## Rattus norvegicus RT1-DMa RT1 class II, locus DMa [A0A8I6AIM7]

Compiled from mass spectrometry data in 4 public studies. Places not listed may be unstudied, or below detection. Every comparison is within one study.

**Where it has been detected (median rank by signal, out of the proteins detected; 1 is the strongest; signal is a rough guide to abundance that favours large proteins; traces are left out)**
- NR8383 cells — no. 1300 of 6000 (1 study)
- lung — no. 4000 of 7600 (2 studies, 1600 to 6300)

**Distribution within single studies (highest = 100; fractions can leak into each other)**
- skeletal muscle 100, lung 98, kidney 21
- microvascular fragment spheroids 100

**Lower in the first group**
- angiotumoroids of primary rat breast tumor cells co-cultured with adipose-derived microvascular fragments in low-attachment culture vs spheroids of rat adipose-derived microvascular fragments grown in low-attachment culture | angiotumoroid (tumor cells plus microvascular fragments) vs microvascular fragment spheroid | quantified only in MVF spheroid (n=4)

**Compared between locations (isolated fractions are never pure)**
- Rattus norvegicus | lung vs kidney | 4.3x higher (n=4)
- Rattus norvegicus | leg muscle vs kidney | 5.1x higher (n=4)